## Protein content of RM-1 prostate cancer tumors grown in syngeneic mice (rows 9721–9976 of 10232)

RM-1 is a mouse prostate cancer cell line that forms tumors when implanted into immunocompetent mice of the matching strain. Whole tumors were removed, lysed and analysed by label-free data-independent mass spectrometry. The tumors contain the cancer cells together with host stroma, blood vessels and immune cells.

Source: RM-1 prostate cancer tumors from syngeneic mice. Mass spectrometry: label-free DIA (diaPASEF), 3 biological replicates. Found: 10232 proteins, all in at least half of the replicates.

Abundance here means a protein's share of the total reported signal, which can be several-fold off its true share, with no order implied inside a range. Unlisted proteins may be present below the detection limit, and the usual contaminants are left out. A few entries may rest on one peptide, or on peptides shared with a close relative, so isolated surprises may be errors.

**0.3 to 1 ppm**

| gene | protein |
| --- | --- |
| A2m | Alpha-2-macroglobulin-P |
| Abca8b | ABC-type organic anion transporter ABCA8B |
| Acvr1b | Activin receptor type-1B |
| Adamts15 | A disintegrin and metalloproteinase with thrombospondin motifs 15 |
| Adcy4 | Adenylate cyclase type 4 |
| Adgrl3 | Adhesion G protein-coupled receptor L3 |
| Afp | Alpha-fetoprotein |
| Ahsp | Alpha-hemoglobin-stabilizing protein |
| Ajuba | LIM domain-containing protein ajuba |
| Akr1c18 | Aldo-keto reductase family 1 member C18 |
| Alox15 | Polyunsaturated fatty acid lipoxygenase ALOX15 |
| Ankrd9 | Ankyrin repeat domain-containing protein 9 |
| Apcdd1 | Protein APCDD1 |
| Arl4a | ADP-ribosylation factor-like protein 4A |
| Asb1 | Ankyrin repeat and SOCS box protein 1 |
| Asb7 | Ankyrin repeat and SOCS box protein 7 |
| Atg16l2 | Protein Atg16l2 |
| Atp13a4 | Probable cation-transporting ATPase 13A4 |
| Atp1b2 | Sodium/potassium-transporting ATPase subunit beta-2 |
| Atp9a | Probable phospholipid-transporting ATPase IIA |
| Atrnl1 | Attractin-like protein 1 |
| Bbs10 | BBSome complex assembly protein BBS10 |
| Bcl3 | B-cell lymphoma 3 protein homolog |
| Bcorl1 | BCL-6 corepressor-like protein 1 |
| Bdp1 | Transcription factor TFIIIB component B'' homolog |
| Capn6 | Calpain-6 |
| Ccdc32 | Coiled-coil domain-containing protein 32 |
| Ccdc80 | Coiled-coil domain-containing protein 80 |
| Ccl6 | C-C motif chemokine 6 |
| Ccser2 | Serine-rich coiled-coil domain-containing protein 2 |
| Cd302 | CD302 antigen |
| Cdc14a | Dual specificity protein phosphatase CDC14A |
| Cdc25c | M-phase inducer phosphatase 3 |
| Cebpd | CCAAT/enhancer-binding protein delta |
| Cenpl | Centromere protein L |
| Cenpw | Centromere protein W |
| Cep120 | Centrosomal protein of 120 kDa |
| Cflar | CASP8 and FADD-like apoptosis regulator |
| Chchd5 | Coiled-coil-helix-coiled-coil-helix domain-containing protein 5 |
| Chfr | E3 ubiquitin-protein ligase CHFR |
| Chl1 | Neural cell adhesion molecule L1-like protein |
| Chp2 | Calcineurin B homologous protein 2 |
| Ckmt1 | Creatine kinase U-type, mitochondrial |
| Cntln | Centlein |
| Col8a1 | Collagen alpha-1(VIII) chain |
| Coq10b | Coenzyme Q-binding protein COQ10 homolog B, mitochondrial |
| Corin | Atrial natriuretic peptide-converting enzyme |
| Cpeb1 | Cytoplasmic polyadenylation element-binding protein 1 |
| Cpne7 | Copine-7 |
| Crisp1 | Cysteine-rich secretory protein 1 |
| Cxcr2 | C-X-C chemokine receptor type 2 |
| Dcaf12 | DDB1- and CUL4-associated factor 12 |
| Dcaf17 | DDB1- and CUL4-associated factor 17 |
| Dchs1 | Protocadherin-16 |
| Dclk2 | Serine/threonine-protein kinase DCLK2 |
| Dcp1b | mRNA-decapping enzyme 1B |
| Deaf1 | Deformed epidermal autoregulatory factor 1 homolog |
| Dedd | Death effector domain-containing protein |
| Dennd1c | DENN domain-containing protein 1C |
| Dgkd | Diacylglycerol kinase delta |
| Dlg4 | Disks large homolog 4 |
| Dnajb5 | DnaJ homolog subfamily B member 5 |
| Dnajc18 | DnaJ homolog subfamily C member 18 |
| Dnajc28 | DnaJ homolog subfamily C member 28 |
| Dram1 | DNA damage-regulated autophagy modulator protein 1 |
| Dtx4 | E3 ubiquitin-protein ligase DTX4 |
| Dzip3 | E3 ubiquitin-protein ligase DZIP3 |
| Ecm2 | Extracellular matrix protein 2 |
| Emcn | Endomucin |
| Enc1 | Ectoderm-neural cortex protein 1 |
| Enpp2 | Autotaxin |
| Entrep3 | Protein ENTREP3 |
| Epcam | Epithelial cell adhesion molecule |
| Epha3 | Ephrin type-A receptor 3 |
| Esrrb | Steroid hormone receptor ERR2 |
| F11 | Coagulation factor XI |
| Faap20 | Fanconi anemia core complex-associated protein 20 |
| Faap24 | Fanconi anemia core complex-associated protein 24 |
| Fam89a | Protein FAM89A |
| Fancg | Fanconi anemia group G protein homolog |
| Fbxo31 | F-box only protein 31 |
| Fbxw5 | F-box/WD repeat-containing protein 5 |
| Foxf1 | Forkhead box protein F1 |
| Foxm1 | Forkhead box protein M1 |
| Fpr1 | fMet-Leu-Phe receptor |
| Fuz | Protein fuzzy homolog |
| Gas1 | Growth arrest-specific protein 1 |
| Gas2l3 | GAS2-like protein 3 |
| Gata6 | Transcription factor GATA-6 |
| Ggt1 | Glutathione hydrolase 1 proenzyme |
| Gimap8 | GTPase IMAP family member 8 |
| Gjb3 | Gap junction beta-3 protein |
| Glcci1 | Glucocorticoid-induced transcript 1 protein |
| Gnai1 | Guanine nucleotide-binding protein G(i) subunit alpha-1 |
| Gnb5 | Guanine nucleotide-binding protein subunit beta-5 |
| Grk3 | G protein-coupled receptor kinase 3 |
| Gtf3c6 | General transcription factor 3C polypeptide 6 |
| Gucy1a1 | Guanylate cyclase soluble subunit alpha-1 |
| Haao | 3-hydroxyanthranilate 3,4-dioxygenase |
| Habp4 | Intracellular hyaluronan-binding protein 4 |
| Hbp1 | HMG box-containing protein 1 |
| Hlx | H2.0-like homeobox protein |
| Hmgn1 | Non-histone chromosomal protein HMG-14 |
| Idnk | Probable gluconokinase |
| Ids | Iduronate 2-sulfatase |
| Igfbp4 | Insulin-like growth factor-binding protein 4 |
| Igsf10 | Immunoglobulin superfamily member 10 |
| Ikzf2 | Zinc finger protein Helios |
| Il1rl2 | Interleukin-1 receptor-like 2 |
| Inmt | Indolethylamine N-methyltransferase |
| Inpp5e | Phosphatidylinositol polyphosphate 5-phosphatase type IV |
| Insig1 | Insulin-induced gene 1 protein |
| Insyn2a | Inhibitory synaptic factor 2A |
| Intu | Protein inturned |
| Ipmk | Inositol polyphosphate multikinase |
| Irag1 | Inositol 1,4,5-triphosphate receptor associated 1 |
| Irs2 | Insulin receptor substrate 2 |
| Katnip | Katanin-interacting protein |
| Kcnq5 | Potassium voltage-gated channel subfamily KQT member 5 |
| Kel | Kell blood group glycoprotein homolog |
| Klf10 | Krueppel-like factor 10 |
| Klhl6 | Kelch-like protein 6 |
| Klrg1 | Killer cell lectin-like receptor subfamily G member 1 |
| Krt7 | Keratin, type II cytoskeletal 7 |
| Lats2 | Serine/threonine-protein kinase LATS2 |
| Leng9 | Leukocyte receptor cluster member 9 |
| Lims2 | LIM and senescent cell antigen-like-containing domain protein 2 |
| Lpl | Lipoprotein lipase |
| Lrfn4 | Leucine-rich repeat and fibronectin type-III domain-containing protein 4 |
| Lrrc32 | Transforming growth factor beta activator LRRC32 |
| Lrrc49 | Leucine-rich repeat-containing protein 49 |
| Maml1 | Mastermind-like protein 1 |
| Map6 | Microtubule-associated protein 6 |
| Mark4 | MAP/microtubule affinity-regulating kinase 4 |
| Mboat2 | Membrane-bound glycerophospholipid O-acyltransferase 2 |
| Mcm8 | DNA helicase MCM8 |
| Mdga1 | MAM domain-containing glycosylphosphatidylinositol anchor protein 1 |
| Med12 | Mediator of RNA polymerase II transcription subunit 12 |
| Mfsd9 | Major facilitator superfamily domain-containing protein 9 |
| Mgat3 | Beta-1,4-mannosyl-glycoprotein 4-beta-N-acetylglucosaminyltransferase |
| Mgmt | Methylated-DNA--protein-cysteine methyltransferase |
| Mid1 | E3 ubiquitin-protein ligase Midline-1 |
| Mmrn1 | Multimerin-1 |
| Mras | Ras-related protein M-Ras |
| Mtss2 | Protein MTSS 2 |
| N4bp2l2 | NEDD4-binding protein 2-like 2 |
| Nek8 | Serine/threonine-protein kinase Nek8 |
| Nfkbid | NF-kappa-B inhibitor delta |
| Nprl2 | GATOR1 complex protein NPRL2 |
| Nr1d1 | Nuclear receptor subfamily 1 group D member 1 |
| Nrif2 | Neurotrophin receptor-interacting factor 2 |
| Nrn1 | Neuritin |
| Nudt22 | Uridine diphosphate glucose pyrophosphatase NUDT22 |
| P01750 | Ig heavy chain V region 102 |
| P01804 | Ig heavy chain V-III region HPC76 |
| P2ry13 | P2Y purinoceptor 13 |
| Papln | Papilin |
| Paqr3 | Progestin and adipoQ receptor family member 3 |
| Patj | InaD-like protein |
| Pck1 | Phosphoenolpyruvate carboxykinase, cytosolic [GTP] |
| Phf13 | PHD finger protein 13 |
| Phyhipl | Phytanoyl-CoA hydroxylase-interacting protein-like |
| Pi16 | Peptidase inhibitor 16 |
| Pigr | Polymeric immunoglobulin receptor |
| Pik3r5 | Phosphoinositide 3-kinase regulatory subunit 5 |
| Plcb2 | 1-phosphatidylinositol 4,5-bisphosphate phosphodiesterase beta-2 |
| Plcl1 | Inactive phospholipase C-like protein 1 |
| Plekha6 | Pleckstrin homology domain-containing family A member 6 |
| Plxnc1 | Plexin-C1 |
| Poc1b | POC1 centriolar protein homolog B |
| Poc5 | Centrosomal protein POC5 |
| Polh | DNA polymerase eta |
| Ppl | Periplakin |
| Ppp1r15b | Protein phosphatase 1 regulatory subunit 15B |
| Ppp3cc | Serine/threonine-protein phosphatase 2B catalytic subunit gamma isoform |
| Pprc1 | Peroxisome proliferator-activated receptor gamma coactivator-related protein 1 |
| Prdm15 | PR domain zinc finger protein 15 |
| Prr5 | Proline-rich protein 5 |
| Psen2 | Presenilin-2 |
| Ptpn22 | Tyrosine-protein phosphatase non-receptor type 22 |
| Q8K207 | Uncharacterized protein C1orf21 homolog |
| Q8K2W9 | Uncharacterized protein C14orf93 homolog |
| Rad54b | DNA repair and recombination protein RAD54B |
| Rasgrp1 | RAS guanyl-releasing protein 1 |
| Rasl12 | Ras-like protein family member 12 |
| Rbm12b1 | RNA-binding protein 12B-A |
| Rcan3 | Calcipressin-3 |
| Rftn2 | Raftlin-2 |
| Rims2 | Regulating synaptic membrane exocytosis protein 2 |
| Rnf19a | E3 ubiquitin-protein ligase RNF19A |
| Rps6ka6 | Ribosomal protein S6 kinase alpha-6 |
| Rpusd1 | RNA pseudouridylate synthase domain-containing protein 1 |
| Rsad1 | Radical S-adenosyl methionine domain-containing protein 1, mitochondrial |
| Rubcn | Run domain Beclin-1-interacting and cysteine-rich domain-containing protein |
| S100a14 | Protein S100-A14 |
| Sall1 | Sal-like protein 1 |
| Sanbr | SANT and BTB domain regulator of class switch recombination |
| Sdcbp2 | Syntenin-2 |
| Sec14l2 | SEC14-like protein 2 |
| Sema3e | Semaphorin-3E |
| Sema6a | Semaphorin-6A |
| Serinc2 | Serine incorporator 2 |
| Shroom2 | Protein Shroom2 |
| Slamf7 | SLAM family member 7 |
| Slc2a9 | Solute carrier family 2, facilitated glucose transporter member 9 |
| Slc7a8 | Large neutral amino acids transporter small subunit 2 |
| Slco4a1 | Solute carrier organic anion transporter family member 4A1 |
| Slf1 | SMC5-SMC6 complex localization factor protein 1 |
| Smim15 | Small integral membrane protein 15 |
| Smo | Protein smoothened |
| Snai1 | Zinc finger protein SNAI1 |
| Snapc2 | snRNA-activating protein complex subunit 2 |
| Spns2 | Sphingosine-1-phosphate transporter SPNS2 |
| Spred3 | Sprouty-related, EVH1 domain-containing protein 3 |
| Ssc5d | Soluble scavenger receptor cysteine-rich domain-containing protein SSC5D |
| Stk35 | Serine/threonine-protein kinase 35 |
| Stoml1 | Stomatin-like protein 1 |
| Stra6 | Receptor for retinol uptake STRA6 |
| Sult1a1 | Sulfotransferase 1A1 |
| Sync | Syncoilin |
| Taf13 | Transcription initiation factor TFIID subunit 13 |
| Taf1c | TATA box-binding protein-associated factor RNA polymerase I subunit C |
| Taf4b | Transcription initiation factor TFIID subunit 4B |
| Tcf7l1 | Transcription factor 7-like 1 |
| Tef | Thyrotroph embryonic factor |
| Thap1 | THAP domain-containing protein 1 |
| Tlnrd1 | Talin rod domain-containing protein 1 |
| Tlr12 | Toll-like receptor 12 |
| Tlr6 | Toll-like receptor 6 |
| Tlr8 | Toll-like receptor 8 |
| Tmc8 | Transmembrane channel-like protein 8 |
| Tmem106c | Transmembrane protein 106C |
| Tmem40 | Transmembrane protein 40 |
| Tmem51 | Transmembrane protein 51 |
| Tnfsf12 | Tumor necrosis factor ligand superfamily member 12 |
| Tnn | Tenascin-N |
| Tnrc6c | Trinucleotide repeat-containing gene 6C protein |
| Tspan7 | Tetraspanin-7 |
| Ttc3 | E3 ubiquitin-protein ligase TTC3 |
| Ttc32 | Tetratricopeptide repeat protein 32 |
| Tube1 | Tubulin epsilon chain |
| Ubox5 | RING finger protein 37 |
| Ust | Uronyl 2-sulfotransferase |
| Zap70 | Tyrosine-protein kinase ZAP-70 |
| Zbed4 | Zinc finger BED domain-containing protein 4 |
| Zbtb3 | Zinc finger and BTB domain-containing protein 3 |
| Znf316 | Zinc finger protein 316 |
| Znf32 | Zinc finger protein 32 |
| Znf354b | Zinc finger protein 354B |
| Znf568 | Zinc finger protein 568 |
| Znf654 | Zinc finger protein 654 |
| Znf710 | Zinc finger protein 710 |
| Zranb3 | DNA annealing helicase and endonuclease ZRANB3 |
| Zswim9 | Uncharacterized protein ZSWIM9 |
| Zup1 | Zinc finger-containing ubiquitin peptidase 1 |
| Zxdb | Zinc finger X-linked protein ZXDB |